WDR82 (WD repeat domain 82) in Sus scrofa

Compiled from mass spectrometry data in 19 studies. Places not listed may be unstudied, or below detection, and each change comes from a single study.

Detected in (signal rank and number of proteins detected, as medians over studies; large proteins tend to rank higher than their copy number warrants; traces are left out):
• breast [rank 310 of 2200 (1 study)]
• jejunum [rank 920 of 3500 (1 study)]
• left atrium [rank 1300 of 5200 (1 study)]
• right atrium [rank 1300 of 5200 (1 study)]
• right ventricle [rank 1300 of 5000 (1 study)]
• left ventricle [rank 1400 of 5000 (1 study)]
• artery [rank 900 of 2100 (1 study)]
• lung [rank 1100 of 2800 (2 studies, 610 to 1600)]
• granulosa cells [rank 1400 of 4300 (1 study)]
• pancreatic ductal organoids [rank 2100 of 8300 (1 study)]
• peripheral blood mononuclear cells [rank 1400 of 2800 (1 study)]
• anterior pituitary cells [rank 2200 of 6400 (1 study)]
• lung [rank 1800 of 4200 (2 studies, 1400 to 2200)]
• pancreas [rank 2400 of 6500 (2 studies, 2200 to 2500)]
• airway leukocytes [rank 1500 of 2400 (1 study)]
• lung lower lobe [rank 1700 of 3200 (1 study)]
• lung upper lobe [rank 1700 of 2900 (1 study)]
• kidney [rank 2000 of 3300 (1 study)]
• heart left ventricle [rank 2000 of 3500 (1 study)]
• longissimus dorsi muscle [rank 2500 of 5100 (1 study)]
• ileum [rank 2300 of 3300 (1 study)]
• cerebral cortex [rank 2800 of 4600 (1 study)]
• caudate nucleus [rank 3500 of 5100 (1 study)]
• liver [rank 3800 of 5600 (1 study)]

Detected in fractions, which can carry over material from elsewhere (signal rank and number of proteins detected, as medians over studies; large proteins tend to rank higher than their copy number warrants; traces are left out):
• breast, decellularized extracellular matrix [rank 120 of 1300 (1 study)]
• artery, decellularized extracellular matrix [rank 620 of 2400 (1 study)]